wapI, Immunity protein WapI in Bacillus subtilis [Q07836]

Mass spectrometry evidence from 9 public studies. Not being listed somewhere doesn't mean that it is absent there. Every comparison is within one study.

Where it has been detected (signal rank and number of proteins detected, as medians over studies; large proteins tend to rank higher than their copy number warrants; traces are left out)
cultured cells [#280 of 1700 (6 studies, 140 to 730)]
pellicle biofilm [#420 of 2500 (1 study)]
spores and germinating cells [#480 of 1500 (1 study)]

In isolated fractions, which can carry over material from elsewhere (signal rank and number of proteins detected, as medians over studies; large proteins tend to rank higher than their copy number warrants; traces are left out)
cultured cells, cytosol [#180 of 1100 (1 study)]

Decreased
3% ethanol (60 min) vs untreated, in Bacillus subtilis PY79 wild-type cells: 2.5x (n=3)
3% ethanol (60 min) vs untreated, in stressosome deletion strain, in Bacillus subtilis PY79 cells with clean deletion of rsbRA-rsbS and all other stressosome components: 2.6x (n=3)
3% ethanol (60 min) vs untreated, in rsbRA/rsbS stop-codon strain, in Bacillus subtilis PY79 cells with stop codons in rsbRA and rsbS and deletion of other stressosome components: 2.6x (n=3)
15 min at 54 °C vs before heat shock, wild type, in Bacillus subtilis cultures grown in LB medium at 37 °C: 2.8x (n=3)
30 min at 54 °C vs before heat shock, wild type, in Bacillus subtilis cultures grown in LB medium at 37 °C: 5.4x (n=3)
60 min at 54 °C vs before heat shock, wild type, in Bacillus subtilis cultures grown in LB medium at 37 °C: 2.8x (n=3)
30 min at 54 °C vs before heat shock, ymcA deletion, in Bacillus subtilis cultures grown in LB medium at 37 °C: 3.9x (n=3); this study has 2 more such comparisons
transition phase vs late exponential phase, ymcA deletion, in Bacillus subtilis 168 cells grown in LB: 1.9x (n=4)
transition phase vs late exponential phase, (p)ppGpp0 mutant, in Bacillus subtilis 168 cells grown in LB: 1.8x (n=4)
ymcA deletion vs wild type, late exponential phase, in Bacillus subtilis 168 cells grown in LB: 1.8x (n=4)